Title: Ceramides in conditioned medium of primary human omental adipocytes

Primary adipocytes were isolated by collagenase digestion of omentum removed from patients having surgery for benign conditions, then cultured on their own for 18 hours. Ceramides released into the culture medium were measured with a targeted sphingolipid panel. This monoculture is the reference for a co-culture with ovarian cancer cells, which spread to the omental fat pad and draw on adipocyte lipids.

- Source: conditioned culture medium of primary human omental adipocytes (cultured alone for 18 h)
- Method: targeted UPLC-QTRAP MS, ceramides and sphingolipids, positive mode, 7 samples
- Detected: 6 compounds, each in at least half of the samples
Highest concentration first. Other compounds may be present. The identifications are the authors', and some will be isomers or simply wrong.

1. Cer 18:1;O2/16:0
2. Cer 18:1;O2/24:0
3. Cer 18:1;O2/18:0
4. Cer 18:1;O2/20:0
5. Cer 18:1;O2/14:0
6. Cer 18:1;O2/18:1

The palmitoyl ceramide Cer 18:1;O2/16:0 leads the list, with the very-long-chain Cer 18:1;O2/24:0 next; the stearoyl, arachidoyl, myristoyl and oleoyl species follow at lower levels. Conditioned medium reflects what the cells released and any ceramide already in the medium, so these levels are not a direct readout of cellular content.